Title: Metabolites of the plankton community filtered from 2.0 m depth in a freshwater quarry lake during a winter Planktothrix rubescens bloom

During a winter bloom of the pink cyanobacterium Planktothrix rubescens in a Tennessee quarry lake, water from 2.0 m depth was passed through 0.2 µm filters. The captured cells were extracted and analysed by untargeted reversed-phase LC-MS in negative ion mode. P. rubescens produces the liver toxin microcystin and tolerates very low light, which lets it grow below the surface layer of stratified lakes. The material is a mixed community in which the cyanobacterium is one member.

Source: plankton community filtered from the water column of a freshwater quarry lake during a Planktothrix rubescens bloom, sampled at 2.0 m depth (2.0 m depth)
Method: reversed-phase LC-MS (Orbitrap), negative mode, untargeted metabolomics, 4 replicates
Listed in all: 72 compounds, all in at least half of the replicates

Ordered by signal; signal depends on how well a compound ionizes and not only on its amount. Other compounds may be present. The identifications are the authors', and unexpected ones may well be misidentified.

{"Metabolite": "Glutamic acid", "Seen in": "4/4"}
{"Metabolite": "2-Oxoglutaric acid", "Seen in": "4/4"}
{"Metabolite": "Pyruvic acid", "Seen in": "4/4"}
{"Metabolite": "Inosine", "Seen in": "4/4"}
{"Metabolite": "Aspartic acid", "Seen in": "4/4"}
{"Metabolite": "Leucine or Isoleucine", "Seen in": "4/4"}
{"Metabolite": "N-Acetylglutamic acid", "Seen in": "4/4"}
{"Metabolite": "Glutathione disulfide", "Seen in": "4/4"}
{"Metabolite": "3-Phosphoglyceric acid", "Seen in": "4/4"}
{"Metabolite": "Hexose phosphate", "Seen in": "4/4"}
{"Metabolite": "AMP or dGMP", "Seen in": "4/4"}
{"Metabolite": "2-Isopropylmalic acid", "Seen in": "4/4"}
{"Metabolite": "Glycine", "Seen in": "4/4"}
{"Metabolite": "Valine or Betaine", "Seen in": "4/4"}
{"Metabolite": "Xanthine", "Seen in": "4/4"}
{"Metabolite": "Tryptophan", "Seen in": "4/4"}
{"Metabolite": "Trehalose or Sucrose", "Seen in": "4/4"}
{"Metabolite": "Homoserine or Threonine", "Seen in": "4/4"}
{"Metabolite": "Arginine", "Seen in": "4/4"}
{"Metabolite": "Gluconic acid", "Seen in": "4/4"}
{"Metabolite": "Alanine or Sarcosine", "Seen in": "4/4"}
{"Metabolite": "ADP", "Seen in": "4/4"}
{"Metabolite": "Uridine", "Seen in": "4/4"}
{"Metabolite": "Tyrosine", "Seen in": "4/4"}
{"Metabolite": "Phenylalanine", "Seen in": "4/4"}
{"Metabolite": "Uracil", "Seen in": "4/4"}
{"Metabolite": "Ornithine", "Seen in": "4/4"}
{"Metabolite": "UMP", "Seen in": "4/4"}
{"Metabolite": "Fructose 1,6-bisphosphate", "Seen in": "4/4"}
{"Metabolite": "Glutamine", "Seen in": "4/4"}
{"Metabolite": "Citrulline", "Seen in": "4/4"}
{"Metabolite": "CMP", "Seen in": "4/4"}
{"Metabolite": "Xanthosine monophosphate", "Seen in": "4/4"}
{"Metabolite": "Uric acid", "Seen in": "4/4"}
{"Metabolite": "UDP-N-acetylglucosamine", "Seen in": "4/4"}
{"Metabolite": "Orotic acid", "Seen in": "4/4"}
{"Metabolite": "Phosphoenolpyruvic acid", "Seen in": "4/4"}
{"Metabolite": "Lysine", "Seen in": "4/4"}
{"Metabolite": "NADP+", "Seen in": "4/4"}
{"Metabolite": "Dihydroxyacetone phosphate", "Seen in": "4/4"}
{"Metabolite": "Guanosine", "Seen in": "4/4"}
{"Metabolite": "IMP", "Seen in": "4/4"}
{"Metabolite": "Adenosine", "Seen in": "4/4"}
{"Metabolite": "ATP", "Seen in": "4/4"}
{"Metabolite": "UDP-glucose", "Seen in": "4/4"}
{"Metabolite": "Glutathione", "Seen in": "4/4"}
{"Metabolite": "N-Carbamoylaspartic acid", "Seen in": "4/4"}
{"Metabolite": "Cytidine", "Seen in": "4/4"}
{"Metabolite": "Allantoic acid", "Seen in": "4/4"}
{"Metabolite": "2-Dehydro-gluconic acid", "Seen in": "4/4"}
{"Metabolite": "Ophthalmic acid", "Seen in": "4/4"}
{"Metabolite": "Methionine", "Seen in": "4/4"}
{"Metabolite": "Thymidine", "Seen in": "4/4"}
{"Metabolite": "NAD+", "Seen in": "4/4"}
{"Metabolite": "Xanthosine", "Seen in": "4/4"}
{"Metabolite": "Taurine", "Seen in": "4/4"}
{"Metabolite": "GMP", "Seen in": "4/4"}
{"Metabolite": "Creatinine", "Seen in": "3/4"}
{"Metabolite": "Guanine", "Seen in": "4/4"}
{"Metabolite": "dTMP", "Seen in": "4/4"}
{"Metabolite": "S-Adenosylhomocysteine", "Seen in": "4/4"}
{"Metabolite": "Phosphothreonine", "Seen in": "4/4"}
{"Metabolite": "FMN", "Seen in": "4/4"}
{"Metabolite": "FAD", "Seen in": "4/4"}
{"Metabolite": "CDP", "Seen in": "4/4"}
{"Metabolite": "UDP-glucuronic acid", "Seen in": "4/4"}
{"Metabolite": "UDP", "Seen in": "4/4"}
{"Metabolite": "Allantoin", "Seen in": "4/4"}
{"Metabolite": "Indole", "Seen in": "3/4"}
{"Metabolite": "dCMP", "Seen in": "4/4"}
{"Metabolite": "GDP", "Seen in": "3/4"}
{"Metabolite": "1-Methyladenosine", "Seen in": "4/4"}

Glutamic acid is the strongest signal, followed by 2-oxoglutaric acid, pyruvic acid, inosine and aspartic acid, which points to nitrogen assimilation via glutamate. Arginine, ornithine and citrulline are all detected, as are purine breakdown products such as xanthine and uric acid. Compound signals in negative-mode LC-MS reflect ionization efficiency as well as amount, and names joined by 'or' are unresolved isomers.